== Ostm1 GH26007p, Drosophila melanogaster [Q95SH7] ==

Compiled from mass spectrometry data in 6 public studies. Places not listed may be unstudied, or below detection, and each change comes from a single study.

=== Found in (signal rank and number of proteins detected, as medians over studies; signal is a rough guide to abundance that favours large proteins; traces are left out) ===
midgut [no. 1500 of 2400 (1 study)]
prepupa [no. 4100 of 6900 (1 study)]

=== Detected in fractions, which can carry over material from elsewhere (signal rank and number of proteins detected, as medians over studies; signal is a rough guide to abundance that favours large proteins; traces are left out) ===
S2 cells, lipid droplets [no. 800 of 4100 (1 study)]
L2-4 cells, final pellet [no. 890 of 3300 (1 study)]

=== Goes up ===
indirect flight muscles of adult Drosophila melanogaster; salm knockdown vs wild type: 1.8x (n=2)

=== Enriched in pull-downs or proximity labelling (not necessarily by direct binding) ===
streptavidin pull-downs of biotinylated proteins from flies with pan-neuronal expression of TurboID-Rab2; active TurboID-Rab2 Q65L vs inactive TurboID-Rab2 S20N: 16x (n=4)